Protein-export protein SecB (secB), Pseudomonas aeruginosa [Q9HU56]

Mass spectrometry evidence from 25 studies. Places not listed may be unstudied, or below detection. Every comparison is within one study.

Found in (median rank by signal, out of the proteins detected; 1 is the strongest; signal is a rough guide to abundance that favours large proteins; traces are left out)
* pellicle biofilm	rank 170 of 1800 (1 study)
* cultured cells (Pseudomonas aeruginosa with Pseudomonas phage phiKZ)	rank 380 of 3000 (2 studies, 350 to 410)
* cultured cells	rank 360 of 2500 (20 studies, middle half 210 to 570)
* intracellular in epithelial cells (Pseudomonas aeruginosa with Homo sapiens)	rank 690 of 4200 (1 study)
* cultured cells (Pseudomonas aeruginosa with Pseudomonas phage WCHPA-P1)	rank 1000 of 3400 (1 study)

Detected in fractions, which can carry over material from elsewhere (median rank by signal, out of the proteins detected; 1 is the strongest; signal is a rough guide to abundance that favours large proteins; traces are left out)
* cultured cells, soluble fraction	rank 100 of 2200 (1 study)
* cultured cells, membranes	rank 240 of 3600 (1 study)

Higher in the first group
* Pseudomonas aeruginosa cultured in LB medium to early stationary phase | oxaborole-resistant mutant 10 vs wild type | 2.4-fold (n=4)
* Pseudomonas aeruginosa UCBPP-PA14 cells in MOPS minimal medium | nutrient-replete growth vs 48 h nitrogen starvation | 5.5-fold (n=4)
* Pseudomonas aeruginosa PA14 liquid cultures | 3 h vs 1 h of growth | 1.8-fold (n=4)
* Pseudomonas aeruginosa PA14 liquid cultures | 6 h vs 1 h of growth | 1.7-fold (n=4)
* Pseudomonas aeruginosa PA14 liquid cultures | 10 h vs 1 h of growth | 1.7-fold (n=4)